## Mus musculus Wsb2 WD repeat and SOCS box-containing protein 2 [O54929]

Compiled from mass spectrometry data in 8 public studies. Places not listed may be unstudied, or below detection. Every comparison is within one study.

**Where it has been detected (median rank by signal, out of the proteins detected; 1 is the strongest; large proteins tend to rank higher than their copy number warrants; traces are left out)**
• quadriceps muscle	rank 1900 of 4000 (1 study)
• primary neurons	rank 4300 of 9200 (1 study)
• hippocampal neurons	rank 4800 of 8000 (1 study)
• brain	rank 4500 of 7100 (2 studies, 4400 to 4600)
• hippocampus	rank 5600 of 8400 (1 study)

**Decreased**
• 4 weeks vs 1 week of age [brain of C57BL/6J mice]: 3.2-fold (n=9)
• Pkp2 conditional knockout vs control [right ventricle of mice]: 1.6-fold (n=5)

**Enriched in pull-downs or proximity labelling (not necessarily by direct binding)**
• PSD95 intrabody-TurboID vs control TurboID, wild-type mice, 1 month [biotinylated proteins captured from hippocampal CA1 pyramidal neurons of mice]: 2.3-fold (n=4)